## Saccharomyces cerevisiae SDO1 (Ribosome maturation protein SDO1)

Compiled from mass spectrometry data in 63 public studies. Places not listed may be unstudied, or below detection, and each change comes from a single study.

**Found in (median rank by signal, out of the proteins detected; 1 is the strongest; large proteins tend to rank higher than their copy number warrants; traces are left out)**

cultured cells [#1400 of 3400 (61 studies, middle half 1100 to 1700)]

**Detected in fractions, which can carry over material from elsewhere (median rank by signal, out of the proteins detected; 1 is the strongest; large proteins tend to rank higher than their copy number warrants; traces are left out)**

cultured cells, insoluble fraction [#240 of 2800 (1 study)]
cultured cells, soluble fraction [#310 of 2700 (1 study)]
cultured cells, 78,000 g pellet [#410 of 2800 (1 study)]
cultured cells, chromatin [#930 of 4000 (1 study)]
cultured cells, crude membranes [#990 of 3500 (1 study)]
cultured cells, 24,000 g pellet [#1000 of 3400 (1 study)]

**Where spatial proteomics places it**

cytosol [yeast cells]

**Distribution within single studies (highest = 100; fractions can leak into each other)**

fractions of cultured cells: crude membranes 100, whole 59, carbonate-washed membranes 13, ER membranes, Rtn1 immunoisolation 11
fractions of cultured cells: 78,000 g pellet 100, cytosol 39, 24,000 g pellet 38, 1,000 g pellet 26, down to 6,000 g pellet 20

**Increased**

Saccharomyces cerevisiae cells; 2 h recovery vs YPE growth, wild type: 1.9× (n=3)

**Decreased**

wild-type Saccharomyces cerevisiae cells grown in SCD medium; tunicamycin (4 h) vs untreated: 1.7× (n=4)
Saccharomyces cerevisiae cells; ethanol vs glucose as carbon source, wild type: 2× (n=4)